== Arabidopsis thaliana T21F11.5, 30S ribosomal protein S15, chloroplastic ==

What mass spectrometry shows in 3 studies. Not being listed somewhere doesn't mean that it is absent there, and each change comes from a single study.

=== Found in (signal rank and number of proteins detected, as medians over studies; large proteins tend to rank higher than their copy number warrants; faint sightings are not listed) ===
• mature pollen [no. 1800 of 3700 (1 study)]
• whole plant [no. 3500 of 10000 (1 study)]
• seed [no. 4900 of 7800 (1 study)]